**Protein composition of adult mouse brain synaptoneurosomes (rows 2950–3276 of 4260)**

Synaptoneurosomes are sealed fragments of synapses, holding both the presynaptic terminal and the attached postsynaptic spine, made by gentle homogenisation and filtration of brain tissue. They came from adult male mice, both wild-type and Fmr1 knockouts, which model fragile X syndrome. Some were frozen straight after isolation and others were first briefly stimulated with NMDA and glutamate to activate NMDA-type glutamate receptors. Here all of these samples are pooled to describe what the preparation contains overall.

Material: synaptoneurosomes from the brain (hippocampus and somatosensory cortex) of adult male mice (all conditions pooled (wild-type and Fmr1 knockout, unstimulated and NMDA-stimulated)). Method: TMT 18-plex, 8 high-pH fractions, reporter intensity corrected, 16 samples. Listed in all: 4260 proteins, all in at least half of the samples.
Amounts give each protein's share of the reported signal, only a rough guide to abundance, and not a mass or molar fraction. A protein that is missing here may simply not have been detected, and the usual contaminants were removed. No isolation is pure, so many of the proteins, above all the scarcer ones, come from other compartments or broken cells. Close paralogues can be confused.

gene	accession	protein	abundance (ppm)	annotated in
Slirp	Q9D8T7	SRA stem-loop-interacting RNA-binding protein, mitochondrial	24	mitochondrion and nucleus
Dnajb5	O89114	DnaJ homolog subfamily B member 5	24	
Slc2a1	P17809	Solute carrier family 2, facilitated glucose transporter member 1	24	cell membrane and photoreceptor inner segment
Vps18	Q8R307	Vacuolar protein sorting-associated protein 18 homolog	24	late endosome membrane and lysosome
Hddc3	Q9D114	Guanosine-3',5'-bis(diphosphate) 3'-pyrophosphohydrolase MESH1	24	
Uba3	Q8C878	NEDD8-activating enzyme E1 catalytic subunit	24	
Nmral1	Q8K2T1	NmrA-like family domain-containing protein 1	24	cytoplasm and perinuclear region
Pank4	Q80YV4	4'-phosphopantetheine phosphatase	24	cytoplasm
Agfg2	Q80WC7	Arf-GAP domain and FG repeat-containing protein 2	24	
Nup153	E9Q3G8	Nuclear pore complex protein Nup153	24	nucleus and nuclear pore complex
Bid	P70444	BH3-interacting domain death agonist	24	cytoplasm and mitochondrion
Atl3	Q91YH5	Atlastin-3	24	endoplasmic reticulum
Cmbl	Q8R1G2	Carboxymethylenebutenolidase homolog	24	cytoplasm and cytosol
Vps8	Q0P5W1	Vacuolar protein sorting-associated protein 8 homolog	24	
Tubgcp2	Q921G8	Gamma-tubulin complex component 2	24	cytoplasm and cytoskeleton
Pon2	Q62086	Serum paraoxonase/arylesterase 2	24	membrane
Tanc1	Q0VGY8	Protein TANC1	24	postsynaptic density
Il1rapl1	P59823	Interleukin-1 receptor accessory protein-like 1	24	cell membrane and cytoplasm
Pafah1b3	Q61205	Platelet-activating factor acetylhydrolase IB subunit alpha1	24	cytoplasm
Ylpm1	Q9R0I7	YLP motif-containing protein 1	24	nucleus
Ube3b	Q9ES34	Ubiquitin-protein ligase E3B	24	postsynaptic density
Ttc19	Q8CC21	Tetratricopeptide repeat protein 19, mitochondrial	24	mitochondrion
Map3k4	O08648	Mitogen-activated protein kinase kinase kinase 4	24	cytoplasm and perinuclear region
Ccdc92	Q8VDN4	Coiled-coil domain-containing protein 92	24	cytoplasm and cytoskeleton
Acbd5	Q5XG73	Acyl-CoA-binding domain-containing protein 5	23	peroxisome
Rftn1	Q6A0D4	Raftlin	23	cell membrane and cytoplasm
Slc23a2	Q9EPR4	Solute carrier family 23 member 2	23	cell membrane
Rmc1	Q8VC42	Regulator of MON1-CCZ1 complex	23	lysosome and late endosome membrane
Prpf40a	Q9R1C7	Pre-mRNA-processing factor 40 homolog A	23	nucleus
Unc80	Q8BLN6	Protein unc-80 homolog	23	cell membrane and cell projection
Gbe1	Q9D6Y9	1,4-alpha-glucan-branching enzyme	23	
Ikbkb	O88351	Inhibitor of nuclear factor kappa-B kinase subunit beta	23	cytoplasm and nucleus
Aida	Q8C4Q6	Axin interactor, dorsalization-associated protein	23	
Lrrfip1	E9Q9T1	Leucine rich repeat (in FLII) interacting protein 1	23	
Ip6k1	Q6PD10	Inositol hexakisphosphate kinase 1	23	cytoplasm and nucleus
Ttc39c	Q8VE09	Tetratricopeptide repeat protein 39C	23	
Plcb3	P51432	1-phosphatidylinositol 4,5-bisphosphate phosphodiesterase beta-3	23	cytoplasm and membrane
Gprc5b	Q923Z0	G-protein coupled receptor family C group 5 member B	23	cell membrane and cytoplasmic vesicle membrane
Diras1	Q91Z61	GTP-binding protein Di-Ras1	23	cell membrane
Rexo2	Q9D8S4	Oligoribonuclease, mitochondrial	23	mitochondrion and cytoplasm
Gosr2	O35166	Golgi SNAP receptor complex member 2	23	Golgi and endoplasmic reticulum
Hnrnpll	Q921F4	Heterogeneous nuclear ribonucleoprotein L-like	23	
Cpox	P36552	Oxygen-dependent coproporphyrinogen-III oxidase, mitochondrial	23	mitochondrion
Vps4b	P46467	Vacuolar protein sorting-associated protein 4B	23	late endosome membrane
Glg1	Q61543	Golgi apparatus protein 1	23	cell membrane and Golgi
Ppp1r13b	Q62415	Apoptosis-stimulating of p53 protein 1	23	cytoplasm and nucleus
Flad1	Q8R123	FAD synthase	23	cytoplasm
Yme1l1	O88967	ATP-dependent zinc metalloprotease YME1L1	23	mitochondrion
Epha7	Q61772	Ephrin type-A receptor 7	23	cell membrane
Mrpl1	Q99N96	Large ribosomal subunit protein uL1m	23	mitochondrion
Atat1	Q8K341	Alpha-tubulin N-acetyltransferase 1	23	cytoplasm and membrane
Washc4	Q3UMB9	WASH complex subunit 4	23	early endosome
Tmem11	Q8BK08	Transmembrane protein 11, mitochondrial	23	mitochondrion
Stambp	Q9CQ26	STAM-binding protein	22	nucleus and membrane
Camsap2	Q8C1B1	Calmodulin-regulated spectrin-associated protein 2	22	cytoplasm and cytoskeleton
Tbcel	Q8C5W3	Tubulin-specific chaperone cofactor E-like protein	22	cytoplasm and cytoskeleton
Slc1a1	P51906	Excitatory amino acid transporter 3	22	cell membrane and apical cell membrane
Mcat	Q8R3F5	Malonyl-CoA-acyl carrier protein transacylase, mitochondrial	22	mitochondrion
Neto1	Q8R4I7	Neuropilin and tolloid-like protein 1	22	membrane and postsynaptic density membrane
Rangap1	P46061	Ran GTPase-activating protein 1	22	cytoplasm and nucleus
Kyat1	Q8BTY1	Kynurenine--oxoglutarate transaminase 1	22	cytoplasm and cytosol
Srsf2	Q62093	Serine/arginine-rich splicing factor 2	22	nucleus and nucleoplasm
Timm17b	Q9Z0V7	Mitochondrial import inner membrane translocase subunit Tim17-B	22	mitochondrion
Ptn	P63089	Pleiotrophin	22	secreted
Snrpe	P62305	Small nuclear ribonucleoprotein E	22	cytoplasm and cytosol
Mast3	Q3U214	Microtubule-associated serine/threonine-protein kinase 3	22	cytoplasm
Nucb2	P81117	Nucleobindin-2	22	cytoplasm and perikaryon
Nudt9	Q8BVU5	ADP-ribose pyrophosphatase, mitochondrial	22	mitochondrion
Washc2	Q6PGL7	WASH complex subunit 2	22	early endosome membrane and cell membrane
Mcf2l	Q64096	Guanine nucleotide exchange factor DBS	22	cytoplasm and cell membrane
Uvrag	Q8K245	UV radiation resistance-associated protein	22	late endosome and lysosome
Plgrkt	Q9D3P8	Plasminogen receptor (KT)	22	cell membrane
Adcy1	O88444	Adenylate cyclase type 1	22	membrane and cell membrane
Matk/Csk	P41242	Megakaryocyte-associated tyrosine-protein kinase	22	cytoplasm and membrane
Ankrd28	Q505D1	Serine/threonine-protein phosphatase 6 regulatory ankyrin repeat subunit A	22	nucleus and nucleoplasm
Als2	Q920R0	Alsin	22	
Ppfia4	B8QI36	Liprin-alpha 4	22	
Vps37a	Q8CHS8	Vacuolar protein sorting-associated protein 37A	22	late endosome membrane and nucleus
Speg	Q62407	Striated muscle-specific serine/threonine-protein kinase	22	nucleus
Pld2	P97813	Phospholipase D2	22	cell membrane
Hdlbp	Q8VDJ3	Vigilin	22	cytoplasm and nucleus
Cpt1a	P97742	Carnitine O-palmitoyltransferase 1, liver isoform	22	mitochondrion
Gigyf2	Q6Y7W8	GRB10-interacting GYF protein 2	22	
Zzef1	Q5SSH7	Zinc finger ZZ-type and EF-hand domain-containing protein 1	22	
Folh1	O35409	Glutamate carboxypeptidase 2	22	cell membrane
Capza1	P47753	F-actin-capping protein subunit alpha-1	22	cytoplasm and cytoskeleton
Hmgcs1	Q8JZK9	Hydroxymethylglutaryl-CoA synthase, cytoplasmic	22	cytoplasm
Micall1	Q8BGT6	MICAL-like protein 1	22	recycling endosome membrane and late endosome membrane
Rpn2	Q9DBG6	Dolichyl-diphosphooligosaccharide--protein glycosyltransferase subunit 2	22	endoplasmic reticulum
Nubpl	Q9CWD8	Iron-sulfur cluster transfer protein NUBPL	22	mitochondrion
Rcan1	Q9JHG6	Calcipressin-1	22	
Pex19	Q8VCI5	Peroxisomal biogenesis factor 19	22	cytoplasm and peroxisome
Ccnyl1	D3YUJ3	Cyclin-Y-like protein 1	22	cell membrane
Commd3	Q63829	COMM domain-containing protein 3	22	cytoplasm and nucleus
Armt1	A6H630	Damage-control phosphatase ARMT1	21	
Otud6b	Q8K2H2	Deubiquitinase OTUD6B	21	
Comtd1	Q8BIG7	Catechol O-methyltransferase domain-containing protein 1	21	membrane
Dnajb12	Q9QYI4	DnaJ homolog subfamily B member 12	21	endoplasmic reticulum and nucleus
Tmed4	Q8R1V4	Transmembrane emp24 domain-containing protein 4	21	endoplasmic reticulum
Cacnb2	Q8CC27	Voltage-dependent L-type calcium channel subunit beta-2	21	cell membrane and sarcolemma
Tmem121b	Q99MX7	Transmembrane protein 121B	21	
B630019K06Rik	Q7TNS5	RIKEN cDNA B630019K06 gene	21	
Exoc6b	A6H5Z3	Exocyst complex component 6B	21	
Sphk2	Q9JIA7	Sphingosine kinase 2	21	lysosome and cytoplasm
Ephb3	P54754	Ephrin type-B receptor 3	21	cell membrane and cell projection
Cox19	Q8K0C8	Cytochrome c oxidase assembly protein COX19	21	cytoplasm and cytosol
Lrrc40	Q9CRC8	Leucine-rich repeat-containing protein 40	21	
Stk38l	Q7TSE6	Serine/threonine-protein kinase 38-like	21	cytoplasm and cytoskeleton
Pi4k2a	Q2TBE6	Phosphatidylinositol 4-kinase type 2-alpha	21	Golgi and membrane raft
Tor1aip1	Q921T2	Torsin-1A-interacting protein 1	21	nucleus
Hbs1l	Q69ZS7	HBS1-like protein	21	cytoplasm
Pgm3	Q9CYR6	Phosphoacetylglucosamine mutase	21	
Trp53i11	Q4QQM4	Tumor protein p53-inducible protein 11	21	membrane
Tuba8	Q9JJZ2	Tubulin alpha-8 chain	21	cytoplasm and cytoskeleton
Ube3a	O08759	Ubiquitin-protein ligase E3A	21	cytoplasm and nucleus
Slc25a10	Q9QZD8	Mitochondrial dicarboxylate carrier	21	mitochondrion
Ergic3	Q9CQE7	Endoplasmic reticulum-Golgi intermediate compartment protein 3	21	endoplasmic reticulum and Golgi
Pcdh17	E9PXF0	Protocadherin 17	21	
Doc2a	Q7TNF0	Double C2-like domain-containing protein alpha	21	cytoplasmic vesicle and secretory vesicle
Mrps28	Q9CY16	Small ribosomal subunit protein bS1m	21	mitochondrion
Sec23ip	Q6NZC7	SEC23-interacting protein	21	cytoplasmic vesicle and copii-coated vesicle membrane
Fcsk	Q7TMC8	L-fucose kinase	21	
Jakmip2	D3YXK0	Janus kinase and microtubule interacting protein 2	21	
Ddhd1	Q80YA3	Phospholipase DDHD1	21	cytoplasm
Vps36	Q91XD6	Vacuolar protein-sorting-associated protein 36	21	cytoplasm and endosome
Luzp1	Q8R4U7	Leucine zipper protein 1	21	cytoplasm and cytoskeleton
Hdac4	Q6NZM9	Histone deacetylase 4	21	nucleus and cytoplasm
Astn2	Q80Z10	Astrotactin-2	20	membrane and perikaryon
Hsd17b8	P50171	(3R)-3-hydroxyacyl-CoA dehydrogenase	20	mitochondrion
Gatd1	Q8BFQ8	Glutamine amidotransferase-like class 1 domain-containing protein 1	20	secreted and early endosome
Gid8	Q9D7M1	Glucose-induced degradation protein 8 homolog	20	cytoplasm and nucleus
Lmcd1	Q8VEE1	LIM and cysteine-rich domains protein 1	20	cytoplasm and nucleus
Akr1e2	Q9DCT1	1,5-anhydro-D-fructose reductase	20	cytoplasm
Gabra3	P26049	Gamma-aminobutyric acid receptor subunit alpha-3	20	postsynaptic cell membrane and cell membrane
Arfgap2	Q99K28	ADP-ribosylation factor GTPase-activating protein 2	20	cytoplasm and Golgi
Lztfl1	Q9JHQ5	Leucine zipper transcription factor-like protein 1	20	cytoplasm
Mdga2	P60755	MAM domain-containing glycosylphosphatidylinositol anchor protein 2	20	cell membrane
Map4k4	P97820	Mitogen-activated protein kinase kinase kinase kinase 4	20	cytoplasm
Pfdn5	Q9WU28	Prefoldin subunit 5	20	nucleus
Pld3	O35405	5'-3' exonuclease PLD3	20	endoplasmic reticulum and lysosome
Praf2	Q9JIG8	PRA1 family protein 2	20	endosome membrane
Bcs1l	Q9CZP5	Mitochondrial chaperone BCS1	20	mitochondrion
Slc22a23	Q3UHH2	Solute carrier family 22 member 23	20	membrane
Tbcc	Q8VCN9	Tubulin-specific chaperone C	20	cytoplasm
Plcxd3	Q8BLJ3	PI-PLC X domain-containing protein 3	20	cytoplasm
Srp68	Q8BMA6	Signal recognition particle subunit SRP68	20	cytoplasm and nucleus
Ctsa	P16675	Lysosomal protective protein	20	lysosome
Parg	O88622	Poly(ADP-ribose) glycohydrolase	20	nucleus
Slc30a1	Q60738	Proton-coupled zinc antiporter SLC30A1	20	cell membrane and basolateral cell membrane
Lemd3	Q9WU40	Inner nuclear membrane protein Man1	20	nucleus
Cpeb2	Q812E0	Cytoplasmic polyadenylation element-binding protein 2	20	cytoplasm
Vldlr	P98156	Very low-density lipoprotein receptor	20	membrane and clathrin-coated pit
Agpat5	Q9D1E8	1-acyl-sn-glycerol-3-phosphate acyltransferase epsilon	20	endoplasmic reticulum and nucleus
Hacl1	Q9QXE0	2-hydroxyacyl-CoA lyase 1	20	peroxisome
Ap3m1	Q9JKC8	AP-3 complex subunit mu-1	20	Golgi and cytoplasmic vesicle membrane
Frmpd3	A0A140LIW3	FERM and PDZ domain containing 3	20	
Igsf3	Q6ZQA6	Immunoglobulin superfamily member 3	19	membrane
Atp13a1	Q9EPE9	Endoplasmic reticulum transmembrane helix translocase	19	endoplasmic reticulum
Hcn4	O70507	Potassium/sodium hyperpolarization-activated cyclic nucleotide-gated channel 4	19	cell membrane
Rraga	Q80X95	Ras-related GTP-binding protein A	19	cytoplasm and nucleus
Elfn1	Q8C8T7	Protein ELFN1	19	membrane and cell projection
Arhgef10	Q8C033	Rho guanine nucleotide exchange factor 10	19	
Borcs7	Q9CRC6	BLOC-1-related complex subunit 7	19	lysosome
Apba2	P98084	Amyloid-beta A4 precursor protein-binding family A member 2	19	
Acvr1b	Q61271	Activin receptor type-1B	19	cell membrane
Lpcat4	Q6NVG1	Lysophospholipid acyltransferase LPCAT4	19	endoplasmic reticulum
Mars1	Q68FL6	Methionine--tRNA ligase, cytoplasmic	19	cytoplasm and cytosol
Ube2r2/Cdc34	Q6ZWZ2	Ubiquitin-conjugating enzyme E2 R2	19	
Sh3pxd2a	O89032	SH3 and PX domain-containing protein 2A	19	cytoplasm and cell projection
Psen1/Psen2	P49769	Presenilin-1	19	endoplasmic reticulum and Golgi
Tha1	Q6XPS7	L-threonine aldolase	19	
Znf326	O88291	DBIRD complex subunit ZNF326	19	nucleus
Plcd1	Q8R3B1	1-phosphatidylinositol 4,5-bisphosphate phosphodiesterase delta-1	19	
Kcnt1	Q6ZPR4	Potassium channel subfamily T member 1	19	cell membrane
Synj2bp	Q9D6K5	Synaptojanin-2-binding protein	19	mitochondrion and cytoplasm
Pitpnb	P53811	Phosphatidylinositol transfer protein beta isoform	19	Golgi and endoplasmic reticulum
Mms19	Q9D071	MMS19 nucleotide excision repair protein homolog	19	nucleus and cytoplasm
U2af1/U2af1l4	Q9D883	Splicing factor U2AF 35 kDa subunit	19	nucleus
Rbm14	Q8C2Q3	RNA-binding protein 14	19	nucleus and nucleolus
Riox1	Q9JJF3	Ribosomal oxygenase 1	19	nucleus and nucleolus
Cdh9	P70407	Cadherin-9	19	cell membrane
Myo1c	Q9WTI7	Unconventional myosin-Ic	19	cytoplasm and nucleus
Vps37c	Q8R105	Vacuolar protein sorting-associated protein 37C	19	late endosome membrane
Usp20	Q8C6M1	Ubiquitin carboxyl-terminal hydrolase 20	19	cytoplasm and endoplasmic reticulum
Sash1	P59808	SAM and SH3 domain-containing protein 1	19	cytoplasm
Tsc22d4	Q9EQN3	TSC22 domain family protein 4	19	nucleus and cytoplasm
Prune2	Q52KR3	Protein prune homolog 2	19	cytoplasm
Chrm3	Q9ERZ3	Muscarinic acetylcholine receptor M3	19	cell membrane and postsynaptic cell membrane
Spry2	Q9QXV8	Protein sprouty homolog 2	19	cytoplasm and cytoskeleton
Gas2l1	Q8JZP9	GAS2-like protein 1	19	cytoplasm and cytoskeleton
Sf3b6	P59708	Splicing factor 3B subunit 6	19	nucleus
Snx15	Q91WE1	Sorting nexin-15	19	cytoplasm and membrane
Tmem43	Q9DBS1	Transmembrane protein 43	19	endoplasmic reticulum and nucleus
Arl1	P61211	ADP-ribosylation factor-like protein 1	19	Golgi and membrane
Stau1	Q9Z108	Double-stranded RNA-binding protein Staufen homolog 1	19	cytoplasm and rough endoplasmic reticulum
Dzank1	Q8C008	Double zinc ribbon and ankyrin repeat-containing protein 1	19	cytoplasm and cytoskeleton
Hdac2/Hdac1	P70288	Histone deacetylase 2	19	nucleus and cytoplasm
Armc6	Q8BNU0	Armadillo repeat-containing protein 6	18	
Igsf11	P0C673	Immunoglobulin superfamily member 11	18	cell membrane
Pcdh19	Q80TF3	Protocadherin-19	18	cell membrane
Mrpl38	Q8K2M0	Large ribosomal subunit protein mL38	18	mitochondrion
Pcdhac2	Q91Y09	Protocadherin alpha C2	18	
Cmip	Q9D486	C-Maf-inducing protein	18	nucleus and cytoplasm
Carm1	Q9WVG6	Histone-arginine methyltransferase CARM1	18	nucleus and cytoplasm
Atg2b	Q80XK6	Autophagy-related protein 2 homolog B	18	preautophagosomal structure membrane and lipid droplet
Hscb	Q8K3A0	Iron-sulfur cluster co-chaperone protein HscB	18	cytoplasm and mitochondrion
Fbxl16	A2RT62	F-box/LRR-repeat protein 16	18	
Cdh18	E9Q9Q6	Cadherin 18	18	
Rasgrf1	P27671	Ras-specific guanine nucleotide-releasing factor 1	18	
Fam217b	A2AJW5	Family with sequence similarity 217, member B	18	
Smarca2	Q6DIC0	SWI/SNF-related matrix-associated actin-dependent regulator of chromatin subfamily A member 2	18	nucleus
H1-1	P43275	Histone H1.1	18	nucleus and chromosome
Taf15	Q8BQ46	TAF15 RNA polymerase II, TATA box binding protein (TBP)-associated factor	18	
Clip3	B9EHT4	CAP-Gly domain-containing linker protein 3	18	cell membrane and cytoplasm
Phka2	Q8BWJ3	Phosphorylase b kinase regulatory subunit alpha, liver isoform	18	cell membrane
Mrpl24	Q9CQ06	Large ribosomal subunit protein uL24m	18	mitochondrion
Gorasp2	Q99JX3	Golgi reassembly-stacking protein 2	18	Golgi and endoplasmic reticulum
Ppt1	O88531	Palmitoyl-protein thioesterase 1	18	lysosome and secreted
Pigk	Q9CXY9	GPI-anchor transamidase	18	endoplasmic reticulum
Snapin	Q9Z266	SNARE-associated protein Snapin	18	membrane and cytoplasm
Sf3a3	Q9D554	Splicing factor 3A subunit 3	18	nucleus
Ttbk1	Q6PCN3	Tau-tubulin kinase 1	18	cytoplasm
Tmem263	Q9DAM7	Transmembrane protein 263	18	membrane
Tecpr2	Q3UH45	Tectonin beta-propeller repeat containing 2	18	
Mfsd6	Q8CBH5	Major facilitator superfamily domain-containing protein 6	18	membrane
Ankib1	Q6ZPS6	Ankyrin repeat and IBR domain-containing protein 1	18	
Chn1	Q91V57	N-chimaerin	18	
Ppp2r5b	Q6PD28	Serine/threonine-protein phosphatase 2A 56 kDa regulatory subunit beta isoform	18	cytoplasm
Rbm8a	Q9CWZ3	RNA-binding protein 8A	18	nucleus and cytoplasm
Slc12a9	Q99MR3	Solute carrier family 12 member 9	18	cell membrane and lysosome
Fgb	Q8K0E8	Fibrinogen beta chain	18	secreted
Snx5	Q9D8U8	Sorting nexin-5	18	endosome and early endosome
Srrm1	Q52KI8	Serine/arginine repetitive matrix protein 1	17	nucleus
Abhd17c	Q8VCV1	Alpha/beta hydrolase domain-containing protein 17C	17	recycling endosome membrane and cell projection
Emc3	Q99KI3	ER membrane protein complex subunit 3	17	endoplasmic reticulum
Asah1	Q9WV54	Acid ceramidase	17	lysosome and secreted
Ppp3cc	P48455	Serine/threonine-protein phosphatase 2B catalytic subunit gamma isoform	17	mitochondrion
Cdc16	Q8R349	Cell division cycle protein 16 homolog	17	
Ago2/Ago1	Q8CJG0	Protein argonaute-2	17	cytoplasm and p-body
Arl8b	Q9CQW2	ADP-ribosylation factor-like protein 8B	17	late endosome membrane and lysosome
Trappc8	A0A286YCX6	Trafficking protein particle complex 8	17	
Castor2	Q8CAB8	Cytosolic arginine sensor for mTORC1 subunit 2	17	cytoplasm and cytosol
Arpp21	Q9DCB4	cAMP-regulated phosphoprotein 21	17	cytoplasm
Arpp19	P56212	cAMP-regulated phosphoprotein 19	17	cytoplasm
Clvs2	Q8BG92	Clavesin-2	17	Golgi and early endosome membrane
Pkp2	Q9CQ73	Plakophilin-2	17	nucleus and cell junction
Zer1	Q80ZJ6	Protein zer-1 homolog	17	
Srsf6	Q3TWW8	Serine/arginine-rich splicing factor 6	17	nucleus
Pam	P97467	Peptidyl-glycine alpha-amidating monooxygenase	17	cytoplasmic vesicle and secretory vesicle membrane
Mogs	Q80UM7	Mannosyl-oligosaccharide glucosidase	17	endoplasmic reticulum
Cyth1	Q9QX11	Cytohesin-1	17	cell membrane and cytoplasm
Cldnd1	Q9CQX5	Claudin domain-containing protein 1	17	cell junction and tight junction
Dnajc19	Q9CQV7	Mitochondrial import inner membrane translocase subunit TIM14	17	mitochondrion
Tmem198	Q8BG75	Transmembrane protein 198	17	membrane and cell membrane
Ca10	P61215	Carbonic anhydrase-related protein 10	17	
Chga	P26339	Chromogranin-A	17	cytoplasmic vesicle and secretory vesicle
Stam2	O88811	Signal transducing adapter molecule 2	17	cytoplasm and early endosome membrane
Eml1	Q05BC3	Echinoderm microtubule-associated protein-like 1	17	cytoplasm and perinuclear region
Msrb2	Q78J03	Methionine-R-sulfoxide reductase B2, mitochondrial	17	mitochondrion
Selenom	Q8VHC3	Selenoprotein M	17	cytoplasm and perinuclear region
Abcg2	Q7TMS5	Broad substrate specificity ATP-binding cassette transporter ABCG2	17	cell membrane and apical cell membrane
Smcr8	Q3UMB5	Guanine nucleotide exchange protein SMCR8	17	cytoplasm and nucleus
Eif2b1	Q99LC8	Translation initiation factor eIF2B subunit alpha	17	cytoplasm and cytosol
Hs1bp3	Q3TC93	HCLS1-binding protein 3	17	
Tcea1	P10711	Transcription elongation factor A protein 1	17	nucleus
Cherp	Q8CGZ0	Calcium homeostasis endoplasmic reticulum protein	17	cytoplasm and perinuclear region
Triap1	Q9D8Z2	TP53-regulated inhibitor of apoptosis 1	17	mitochondrion
Fam171a1	A2ATK9	Family with sequence similarity 171, member A1	17	
Prpsap1	Q9D0M1	Phosphoribosyl pyrophosphate synthase-associated protein 1	17	
Elmod1	Q3V1U8	ELMO domain-containing protein 1	17	
Arsa	P50428	Arylsulfatase A	17	endoplasmic reticulum and lysosome
Spata2	Q8K004	Spermatogenesis-associated protein 2	17	cytoplasm and nucleus
Znf365	Q8BG89	Protein ZNF365	17	cytoplasm and cytoskeleton
Cyp2d22	Q9JKY7	Cytochrome P450	16	
Nup155	Q99P88	Nuclear pore complex protein Nup155	16	nucleus and nuclear pore complex
S100a16	Q9D708	Protein S100-A16	16	nucleus and nucleolus
Ccdc43	Q9CR29	Coiled-coil domain-containing protein 43	16	
Frs3	Q91WJ0	Fibroblast growth factor receptor substrate 3	16	membrane
Anxa4	P97429	Annexin A4	16	zymogen granule membrane
Comt	O88587	Catechol O-methyltransferase	16	cytoplasm and cell membrane
Ppp1cc	P63087	Serine/threonine-protein phosphatase PP1-gamma catalytic subunit	16	cytoplasm and nucleus
Ptprn	Q60673	Receptor-type tyrosine-protein phosphatase-like N	16	membrane and cytoplasmic vesicle
Celf4/Celf6	Q7TSY6	CUGBP Elav-like family member 4	16	nucleus and cytoplasm
Myl4	P09541	Myosin light chain 4	16	
Lingo2	Q3URE9	Leucine-rich repeat and immunoglobulin-like domain-containing nogo receptor-interacting protein 2	16	membrane
Asic1	Q6NXK8	Acid-sensing ion channel 1	16	cell membrane and postsynaptic cell membrane
Dhx29	Q6PGC1	ATP-dependent RNA helicase DHX29	16	cytoplasm
Ctcf	Q61164	Transcriptional repressor CTCF	16	nucleus and nucleoplasm
Ctsz	Q9WUU7	Cathepsin Z	16	lysosome
Ppfia1	B2RXW8	Ppfia1 protein	16	
Herc1	E9PZP8	HECT-type E3 ubiquitin transferase	16	
Rab33a	P97950	Ras-related protein Rab-33A	16	cell membrane
Josd2	Q9CR30	Josephin-2	16	cytoplasm and cytosol
Zdhhc2/Zdhhc20	P59267	Palmitoyltransferase ZDHHC2	16	postsynaptic density and postsynaptic recycling endosome membrane
Hace1	Q3U0D9	E3 ubiquitin-protein ligase HACE1	16	Golgi and cytoplasm
Taok2	Q6ZQ29	Serine/threonine-protein kinase TAO2	16	cytoplasmic vesicle membrane and cytoplasm
Rpl22l1	Q9D7S7	Ribosomal protein eL22-like 1	16	
Wdr26	Q8C6G8	WD repeat-containing protein 26	16	cytoplasm and nucleus
Lmbrd2	Q8C561	G-protein coupled receptor-associated protein LMBRD2	16	cell membrane
Polr2e	Q80UW8	DNA-directed RNA polymerases I, II, and III subunit RPABC1	16	nucleus and nucleolus
Gan	Q8CA72	Gigaxonin	16	cytoplasm and cytoskeleton
Trim46	Q7TNM2	Tripartite motif-containing protein 46	16	cell projection and axon
Cacna1i	E9Q7P2	Voltage-dependent T-type calcium channel subunit alpha	16	
Map6d1	Q14BB9	MAP6 domain-containing protein 1	16	Golgi and cytoplasm
Rnf170	Q8CBG9	E3 ubiquitin-protein ligase RNF170	16	endoplasmic reticulum
Slit3	Q9WVB4	Slit homolog 3 protein	16	secreted
Pik3r1	P26450	Phosphatidylinositol 3-kinase regulatory subunit alpha	16	
Zmym3	Q9JLM4	Zinc finger MYM-type protein 3	16	nucleus
Cnnm2	Q3TWN3	Metal transporter CNNM2	16	cell membrane
Fbll1	Q80WS3	RNA 2'-O-methyltransferase FBLL1	16	nucleus and nucleolus
Tbcd	Q8BYA0	Tubulin-specific chaperone D	16	cell junction and tight junction
Cobl	Q5NBX1	Protein cordon-bleu	16	cell membrane and cytoplasm
Scn3b	Q8BHK2	Sodium channel regulatory subunit beta-3	16	cell membrane
Smim12	Q78RX3	Small integral membrane protein 12	16	membrane
Kcnip3	Q9QXT8	Calsenilin	16	cytoplasm and cell membrane
Dgki	D3YWQ0	Diacylglycerol kinase iota	16	cell projection and axon
Lgals1	P16045	Galectin-1	16	secreted and extracellular space
Timm23	Q9WTQ8	Mitochondrial import inner membrane translocase subunit Tim23	16	mitochondrion
Copg1	Q9QZE5	Coatomer subunit gamma-1	16	cytoplasm and cytosol
Fam163b	Q8BUM6	Protein FAM163B	16	membrane
Q9CYS6	Q9CYS6	Uncharacterized protein C2orf72 homolog	16	
Ephx1	Q9D379	Epoxide hydrolase 1	15	microsome membrane and endoplasmic reticulum
Mvb12b	Q6KAU4	Multivesicular body subunit 12B	15	endosome and late endosome membrane
Sord	Q64442	Sorbitol dehydrogenase	15	mitochondrion and cell projection
Pnkd	Q69ZP3	Probable thioesterase PNKD	15	cell membrane and mitochondrion
Aarsd1	Q3THG9	Alanyl-tRNA editing protein Aarsd1	15	cytoplasm
Tamm41	Q3TUH1	Phosphatidate cytidylyltransferase, mitochondrial	15	mitochondrion